VIT_14s0066g02550, Plasma membrane ATPase, Vitis vinifera [D7TX08]

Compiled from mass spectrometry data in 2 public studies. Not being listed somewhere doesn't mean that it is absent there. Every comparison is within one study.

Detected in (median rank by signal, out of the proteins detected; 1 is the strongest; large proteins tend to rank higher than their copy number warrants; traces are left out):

• berry mesocarp: rank 240 of 1400 (1 study)
• young leaf: rank 460 of 2400 (1 study)
• young leaf (Vitis vinifera with Grapevine red blotch virus): rank 510 of 2400 (1 study)
• leaf (Vitis vinifera with Grapevine red blotch virus): rank 590 of 3000 (1 study)
• leaf: rank 850 of 2900 (1 study)
• leaf petiole (Vitis vinifera with Grapevine red blotch virus): rank 1700 of 4000 (1 study)
• leaf petiole: rank 1800 of 3900 (1 study)

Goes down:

• berry mesocarp of Niagara Rosada grapevine | veraison vs pre-veraison | 6.4-fold (n=3)
• berry mesocarp of Niagara Rosada grapevine | post-veraison vs pre-veraison | 13-fold (n=3)
• berry mesocarp of Niagara Rosada grapevine | post-veraison vs veraison | 2-fold (n=3)